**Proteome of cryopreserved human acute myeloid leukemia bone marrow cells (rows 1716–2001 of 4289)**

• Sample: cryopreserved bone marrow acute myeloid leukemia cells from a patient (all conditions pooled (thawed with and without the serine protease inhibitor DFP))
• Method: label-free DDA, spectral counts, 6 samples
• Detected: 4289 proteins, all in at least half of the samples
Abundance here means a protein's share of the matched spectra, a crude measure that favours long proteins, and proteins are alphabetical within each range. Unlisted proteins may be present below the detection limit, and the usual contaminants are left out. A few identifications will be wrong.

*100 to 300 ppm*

• AATF
• ABCB10
• ABCB7
• ABCD3
• ABHD14B
• ABHD16A
• ACACA
• ACOT13
• ACOT7
• ACOX1
• ACSF2
• ACTG1
• ACY1
• ADA
• AGPAT5
• AIMP2
• AIP
• AKAP8
• ALDH16A1
• AP1M1
• APOBEC3C
• ARHGAP25
• ARHGEF6
• ARID1B
• ARPC5
• ATAD1
• ATAD2
• ATP2B4
• AUP1
• B2M
• BACC1
• BAG2
• BAZ1A
• BCS1L
• BID
• BSG
• BYSL
• CA1
• CAB39
• CD44
• CDK1
• CDK5RAP3
• CERS2
• CHCHD4
• CHMP4B
• CHP1
• CISD2
• CLNS1A
• COPG2
• COPS6
• COPZ1
• CPNE3
• CRLF3
• CSNK2A2
• CUL1
• CUL4A
• CWC15
• CYP51A1
• DBN1
• DCAF13
• DCK
• DCTPP1
• DDX24
• DDX54
• DNAJB1
• DNAJC10
• DNPEP
• DPY30
• DPYD
• DRG1
• DSTN
• ECHDC1
• EDF1
• EED
• EEF1E1
• EIF1B
• EIF2B1
• ELAC2
• ELF1
• ENSA
• EZH2
• F11R
• F13A1
• FAHD1
• FAM120A
• FAM136A
• FMNL1
• GAA
• GAPVD1
• GATAD2A
• GATAD2B
• GBE1
• GCSH
• GDI1
• GMFG
• GNAI3
• GOLPH3
• GPKOW
• GTF3C1
• H0YIV9 – Glutamyl-tRNA(Gln) amidotransferase subunit C, mitochondrial
• H1-10
• H2BC17/H2BC3/H2BC21
• H3-3A
• H6PD
• HCK
• HEBP1
• HLA-E
• HM13
• HMBS
• HMGA1
• HMGB3
• HNRNPLL
• HP
• IGF2BP2
• IGF2BP3
• IGLC2/IGLC3
• IKZF1
• ILKAP
• IMPDH1
• INTS3
• IPO11
• ISYNA1
• KCTD12
• KDM2A
• KGD4
• KYAT3
• LARP7
• LIMS1
• LRPAP1
• LSM14A
• LSM3
• LSS
• MACROD1
• MAGT1
• MAP1S
• MBOAT7
• MEMO1
• MGST3
• MIA2
• MKI67
• MOB1A
• MRPL13
• MRPL19
• MRPL24
• MRPL3
• MRPL46
• MRPS18B
• MRPS23
• MRPS34
• MRPS7
• MRPS9
• MT-ATP8
• MTAP
• NAGK
• NAPRT
• NCF1B
• NCF2
• NDUFA4
• NDUFA5
• NDUFA6
• NDUFAF2
• NDUFAF3
• NDUFB4
• NDUFS5
• NDUFS6
• NFKB1
• NGDN
• NMNAT1
• NOL8
• NPC2
• NPM3
• NTPCR
• NUDCD1
• NUP58
• OXSM
• OXSR1
• PABPC4
• PACSIN2
• PAF1
• PAFAH1B3
• PCCA
• PDCD5
• PDHX
• PDIA5
• PDXK
• PIGT
• PNKP
• PNPLA6
• POGLUT3
• POLR1B
• POLR1F
• POLR2C
• POLR2E
• PPIL2
• PPP1R7
• PPP3CA
• PPP4C
• PPP4R3A
• PPP5C
• PPP6R3
• PRKAR2A
• PRPF38A
• PSMB10
• PSMB6
• PWP1
• QDPR
• QKI
• RALA
• RBM26
• RBM28
• RBM6
• RCL1
• RDH11
• RDX
• RFC1
• RNF213
• RPIA
• RPL27A
• RPL28
• RPL36
• RPP30
• RPRD2
• RPS23
• RRP1B
• RRS1
• RUNX1
• SAMSN1
• SCARB2
• SCO1
• SEC16A
• SEL1L
• SF3B6
• SLC25A20
• SLK
• SMC6
• SNX5
• SORT1
• SPEN
• SRI
• SRP54
• SRP9
• SRSF4
• SRSF5
• SSR1
• STK26
• STK4
• STRN4
• SURF4
• SYTL1
• TACC3
• TACO1
• TAPBPL
• TBC1D15
• TCEA1
• TGFB1
• TIA1
• TIMM8A
• TMEM214
• TMSB10
• TOMM6
• TOR1A
• TRIM22
• TRIM24
• TRIM33
• TSPO
• TSR1
• TUBA1A
• TUBB6
• TUBG1
• TXNDC17
• UBA3
• UBE2D3/UBE2D2
• UBE2G2
• UFD1
• URB1
• UTP3
• UTP6
• VIRMA
• VSIR
• VTN
• WDR77
• YY1
• ZC3H15
• ZC3HC1
• ZNF22
• ZNF787